== Escherichia coli ydfK – Cold shock protein YdfK ==

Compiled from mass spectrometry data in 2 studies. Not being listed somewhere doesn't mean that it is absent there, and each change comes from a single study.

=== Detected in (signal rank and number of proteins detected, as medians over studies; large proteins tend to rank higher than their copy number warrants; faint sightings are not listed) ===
• biofilm  no. 1500 of 2400 (1 study)

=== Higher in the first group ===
• fur ryhB double deletion vs wild type, anaerobic growth — Escherichia coli K-12 MG1655 cells grown in MOPS glucose minimal medium — 1.8x (n=3)

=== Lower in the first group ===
• fur deletion vs wild type, anaerobic growth — uropathogenic Escherichia coli CFT073 cells grown in MOPS glucose minimal medium — 3.1x (n=3)
• aerobic vs anaerobic growth, wild type — uropathogenic Escherichia coli CFT073 cells grown in MOPS glucose minimal medium — 2.7x (n=3)
• fur deletion vs wild type, anaerobic growth — Escherichia coli K-12 MG1655 cells grown in MOPS glucose minimal medium — 2.2x (n=3)